Title: Small ribosomal subunit protein uS17m (mrps17), Danio rerio

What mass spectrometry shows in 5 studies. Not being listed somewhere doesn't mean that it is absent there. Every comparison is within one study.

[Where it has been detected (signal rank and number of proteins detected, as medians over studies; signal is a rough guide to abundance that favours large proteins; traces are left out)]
• PAC2 cells | no. 1700 of 6400 (1 study)
• liver | no. 2400 of 5200 (1 study)
• ventricle | no. 2600 of 5000 (1 study)
• larval trunk | no. 3100 of 5700 (1 study)
• atrium | no. 3000 of 5300 (1 study)
• larva | no. 3400 of 6000 (1 study)

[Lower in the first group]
• day 28 (late stationary phase) vs day 4 (early exponential phase) [zebrafish PAC2 embryonic cell line cultured cells]: 1.9x (n=3)
• day 18 (early stationary phase) vs day 7 (mid-exponential phase) [zebrafish PAC2 embryonic cell line cultured cells]: 2.1x (n=3)